Gallus gallus A0A8V0YFA7 Cytoskeleton associated protein 4

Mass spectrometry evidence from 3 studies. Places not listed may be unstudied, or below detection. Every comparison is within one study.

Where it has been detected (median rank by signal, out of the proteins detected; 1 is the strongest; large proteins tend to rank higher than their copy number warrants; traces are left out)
* embryonic fibroblasts  no. 8 of 2300 (1 study)
* brain  no. 380 of 6300 (1 study)
* liver  no. 1100 of 5300 (1 study)